Title: Schizosaccharomyces pombe trm4b Multisite-specific tRNA:(cytosine-C(5))-methyltransferase trm4b

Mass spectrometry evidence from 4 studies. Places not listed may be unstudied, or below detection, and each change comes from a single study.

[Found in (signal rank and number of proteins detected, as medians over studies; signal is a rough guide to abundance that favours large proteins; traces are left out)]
* cultured cells | #1100 of 3000 (2 studies, 980 to 1200)

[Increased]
* phosphate starvation for 12 h vs phosphate-replete medium [culture medium of Schizosaccharomyces pombe cells grown in defined synthetic medium for 12 h]: 1.8x (n=3)

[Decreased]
* thiamine (5 h, slp1 repression) vs 0 h [fission yeast p41-nmt1:slp1 cells grown in EMM]: 1.7x (n=4)
* thiamine (6 h, slp1 repression) vs 0 h [fission yeast p41-nmt1:slp1 cells grown in EMM]: 1.7x (n=4)
* phosphate-free medium for 4 h vs before starvation [Schizosaccharomyces pombe whole-cell lysates]: 1.3x
* phosphate-free medium for 8 h vs before starvation [Schizosaccharomyces pombe whole-cell lysates]: 1.5x
* phosphate-free medium for 12 h vs before starvation [Schizosaccharomyces pombe whole-cell lysates]: 1.4x